Title: Proteins in whole serum of human lymphoma patients (1 to 158 of 475)

Serum from patients with lymphoma was digested directly, without any enrichment, to give a reference for the plasma proteins present before vesicle isolation. Serum is dominated by a small number of carrier proteins and immunoglobulins.

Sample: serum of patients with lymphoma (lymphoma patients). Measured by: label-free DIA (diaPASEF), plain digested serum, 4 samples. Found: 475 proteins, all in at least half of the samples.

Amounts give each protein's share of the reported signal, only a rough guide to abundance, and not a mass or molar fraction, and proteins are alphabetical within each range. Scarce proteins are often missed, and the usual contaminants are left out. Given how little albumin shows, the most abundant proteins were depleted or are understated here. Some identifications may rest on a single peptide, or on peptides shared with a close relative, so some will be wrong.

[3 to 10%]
Albumin (ALB) [P02768]
Apolipoprotein A-I (APOA1) [P02647]
Haptoglobin (HP) [P00738]
Immunoglobulin heavy constant gamma 1 (IGHG1) [P01857]
Alpha-1-acid glycoprotein 1 (ORM1) [P02763]
Alpha-1-antitrypsin (SERPINA1) [P01009]
Serotransferrin (TF) [P02787]

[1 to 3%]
Alpha-2-macroglobulin (A2M) [P01023]
Apolipoprotein A-II (APOA2) [P02652]
Apolipoprotein B-100 (APOB) [P04114]
Apolipoprotein C-III (APOC3) [P02656]
Beta-2-glycoprotein 1 (APOH) [P02749]
Complement C3 (C3) [P01024]
Complement factor H (CFH) [P08603]
Ceruloplasmin (CP) [P00450]
Hemopexin (HPX) [P02790]
Immunoglobulin heavy constant alpha 1 (IGHA1) [P01876]
Immunoglobulin heavy constant alpha 2 (IGHA2) [P01877]
Immunoglobulin heavy constant gamma 2 (IGHG2) [P01859]
Immunoglobulin heavy constant gamma 3 (IGHG3) [P01860]
Immunoglobulin heavy constant gamma 4 (IGHG4) [P01861]
Immunoglobulin kappa constant (IGKC) [P01834]
Immunoglobulin lambda constant 3 (IGLC3) [P0DOY3]
Immunoglobulin lambda constant 7 (IGLC7) [A0M8Q6]
Immunoglobulin mu heavy chain (P0DOX6)
Immunoglobulin kappa light chain (P0DOX7)
Immunoglobulin lambda-1 light chain (P0DOX8)

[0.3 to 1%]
Alpha-1B-glycoprotein (A1BG) [P04217]
Afamin (AFM) [P43652]
Alpha-2-HS-glycoprotein (AHSG) [P02765]
Protein AMBP (AMBP) [P02760]
Apolipoprotein A-IV (APOA4) [P06727]
Apolipoprotein C-II (APOC2) [P02655]
Zinc-alpha-2-glycoprotein (AZGP1) [P25311]
Complement C4-A (C4A) [P0C0L4]
C4b-binding protein alpha chain (C4BPA) [P04003]
Complement factor B (CFB) [P00751]
Vitamin D-binding protein (GC) [P02774]
Gelsolin (GSN) [P06396]
Hemoglobin subunit beta (HBB) [P68871]
Haptoglobin-related protein (HPR) [P00739]
Histidine-rich glycoprotein (HRG) [P04196]
Immunoglobulin heavy variable 3-15 (IGHV3-15) [A0A0B4J1V0]
Immunoglobulin kappa variable 3-20 (IGKV3-20) [P01619]
Probable non-functional immunoglobulin kappa variable 3-7 (IGKV3-7) [A0A075B6H7]
Immunoglobulin lambda-like polypeptide 1 (IGLL1) [P15814]
Inter-alpha-trypsin inhibitor heavy chain H2 (ITIH2) [P19823]
Inter-alpha-trypsin inhibitor heavy chain H4 (ITIH4) [Q14624]
Immunoglobulin J chain (JCHAIN) [P01591]
Kininogen-1 (KNG1) [P01042]
Alpha-1-acid glycoprotein 2 (ORM2) [P19652]
Retinol-binding protein 4 (RBP4) [P02753]
Alpha-1-antichymotrypsin (SERPINA3) [P01011]
Antithrombin-III (SERPINC1) [P01008]
Vitronectin (VTN) [P04004]

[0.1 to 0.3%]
Angiotensinogen (AGT) [P01019]
Apolipoprotein C-I (APOC1) [P02654]
Apolipoprotein D (APOD) [P05090]
Apolipoprotein E (APOE) [P02649]
Complement C1s subcomponent (C1S) [P09871]
C4b-binding protein beta chain (C4BPB) [P20851]
Complement component C7 (C7) [P10643]
Complement component C9 (C9) [P02748]
Complement factor I (CFI) [P05156]
Tetranectin (CLEC3B) [P05452]
Clusterin (CLU) [P10909]
Prothrombin (F2) [P00734]
Fibronectin (FN1) [P02751]
Histone H2A type 1-B/E (H2AC4/H2AC25) [P04908]
Immunoglobulin heavy constant mu (IGHM) [P01871]
Immunoglobulin heavy variable 3-7 (IGHV3-7) [P01780]
Immunoglobulin heavy variable 3-73 (IGHV3-73) [A0A0B4J1V6]
Immunoglobulin kappa variable 3D-20 (IGKV3D-20) [A0A0C4DH25]
Immunoglobulin kappa variable 4-1 (IGKV4-1) [P06312]
Immunoglobulin lambda variable 1-47 (IGLV1-47) [P01700]
Immunoglobulin lambda variable 1-51 (IGLV1-51) [P01701]
Immunoglobulin lambda variable 3-25 (IGLV3-25) [P01717]
Immunoglobulin lambda variable 7-43 (IGLV7-43) [P04211]
Inter-alpha-trypsin inhibitor heavy chain H1 (ITIH1) [P19827]
Plasma kallikrein (KLKB1) [P03952]
Leucine-rich alpha-2-glycoprotein (LRG1) [P02750]
Immunoglobulin alpha-2 heavy chain (P0DOX2)
Platelet factor 4 (PF4) [P02776]
N-acetylmuramoyl-L-alanine amidase (PGLYRP2) [Q96PD5]
Plasminogen (PLG) [P00747]
Platelet basic protein (PPBP) [P02775]
Alpha-2-antiplasmin (SERPINF2) [P08697]
Plasma protease C1 inhibitor (SERPING1) [P05155]

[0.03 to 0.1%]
Apolipoprotein F (APOF) [Q13790]
Apolipoprotein L1 (APOL1) [O14791]
Apolipoprotein M (APOM) [O95445]
Beta-2-microglobulin (B2M) [P61769]
Biotinidase (BTD) [P43251]
Complement C1q subcomponent subunit A (C1QA) [P02745]
Complement C1q subcomponent subunit B (C1QB) [P02746]
Complement C1r subcomponent (C1R) [P00736]
Complement C4-B (C4B) [P0C0L5]
Complement C5 (C5) [P01031]
Complement component C8 beta chain (C8B) [P07358]
Complement component C8 gamma chain (C8G) [P07360]
C-C motif chemokine 18 (CCL18) [P55774]
Monocyte differentiation antigen CD14 (CD14) [P08571]
CD5 antigen-like (CD5L) [O43866]
Complement factor H-related protein 1 (CFHR1) [Q03591]
Complement factor H-related protein 2 (CFHR2) [P36980]
Complement factor H-related protein 3 (CFHR3) [Q02985]
Charged multivesicular body protein 4c (CHMP4C) [Q96CF2]
Beta-Ala-His dipeptidase (CNDP1) [Q96KN2]
Carboxypeptidase N catalytic chain (CPN1) [P15169]
Carboxypeptidase N subunit 2 (CPN2) [P22792]
EGF-containing fibulin-like extracellular matrix protein 1 (EFEMP1) [Q12805]
Coagulation factor IX (F9) [P00740]
Fibulin-1 (FBLN1) [P23142]
Fetuin-B (FETUB) [Q9UGM5]
Fibrinogen alpha chain (FGA) [P02671]
Phosphatidylinositol-glycan-specific phospholipase D (GPLD1) [P80108]
Glutathione peroxidase 3 (GPX3) [P22352]
Histone H1.4 (H1-4) [P10412]
Histone H3.1 (H3C1/H3C15) [P68431]
Histone H4 (H4C1) [P62805]
Hemoglobin subunit alpha (HBA1) [P69905]
Insulin-like growth factor-binding protein complex acid labile subunit (IGFALS) [P35858]
Immunoglobulin heavy constant delta (IGHD) [P01880]
Immunoglobulin heavy variable 3-30-3 (IGHV3-30-3) [P0DP02]
Immunoglobulin heavy variable 3-49 (IGHV3-49) [A0A0A0MS15]
Immunoglobulin heavy variable 3-72 (IGHV3-72) [A0A0B4J1Y9]
Immunoglobulin heavy variable 3-9 (IGHV3-9) [P01782]
Immunoglobulin heavy variable 4-34 (IGHV4-34) [P06331]
Immunoglobulin heavy variable 5-51 (IGHV5-51) [A0A0C4DH38]
Immunoglobulin kappa variable 1D-33 (IGKV1D-33/IGKV1-33) [P01593]
Immunoglobulin kappa variable 2-28 (IGKV2-28/IGKV2D-28) [A0A075B6P5]
Immunoglobulin kappa variable 2-30 (IGKV2-30) [P06310]
Immunoglobulin kappa variable 2D-29 (IGKV2D-29/IGKV2-29) [A0A075B6S2]
Immunoglobulin kappa variable 3D-15 (IGKV3D-15) [A0A087WSY6]
Immunoglobulin lambda variable 1-40 (IGLV1-40) [P01703]
Immunoglobulin lambda variable 2-11 (IGLV2-11) [P01706]
Immunoglobulin lambda variable 2-14 (IGLV2-14) [P01704]
Immunoglobulin lambda variable 2-18 (IGLV2-18) [A0A075B6J9]
Immunoglobulin lambda variable 2-23 (IGLV2-23) [P01705]
Immunoglobulin lambda variable 3-10 (IGLV3-10) [A0A075B6K4]
Immunoglobulin lambda variable 3-16 (IGLV3-16) [A0A075B6K0]
Immunoglobulin lambda variable 3-19 (IGLV3-19) [P01714]
Immunoglobulin lambda variable 3-9 (IGLV3-9) [A0A075B6K5]
Immunoglobulin lambda variable 8-61 (IGLV8-61) [A0A075B6I0]
LIM domain only protein 7 (LMO7) [Q8WWI1]
Lumican (LUM) [P51884]
Hepatocyte growth factor-like protein (MST1) [P26927]
Platelet factor 4 variant (PF4V1) [P10720]
Serum paraoxonase/arylesterase 1 (PON1) [P27169]
Vitamin K-dependent protein S (PROS1) [P07225]
Serum amyloid A-1 protein (SAA1) [P0DJI8]
Serum amyloid A-2 protein (SAA2) [P0DJI9]
Serum amyloid A-4 protein (SAA4) [P35542]
Selenoprotein P (SELENOP) [P49908]
Protein Z-dependent protease inhibitor (SERPINA10) [Q9UK55]
Thyroxine-binding globulin (SERPINA7) [P05543]
Heparin cofactor 2 (SERPIND1) [P05546]
Transthyretin (TTR) [P02766]

Albumin, haptoglobin, apolipoprotein A-I, transferrin and immunoglobulins lead the list. Albumin is only slightly ahead of haptoglobin, so it dominates less than expected for serum. Acute-phase proteins such as haptoglobin, alpha-1-acid glycoprotein and alpha-1-antitrypsin rank particularly high. Hemoglobin beta is present, which may reflect some red-cell lysis.